## PRKCG, Protein kinase C in Macaca mulatta

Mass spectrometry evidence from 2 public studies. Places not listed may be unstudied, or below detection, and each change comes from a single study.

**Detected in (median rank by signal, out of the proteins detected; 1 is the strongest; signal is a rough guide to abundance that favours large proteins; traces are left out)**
• hippocampus  no. 280 of 5800 (1 study)
• frontal pole  no. 410 of 6000 (1 study)
• superior temporal gyrus  no. 450 of 6000 (1 study)
• supramarginal gyrus  no. 480 of 6200 (1 study)
• hypothalamus  no. 750 of 6100 (1 study)
• entorhinal cortex  no. 380 of 1300 (1 study)
• dorsolateral prefrontal cortex  no. 570 of 1100 (1 study)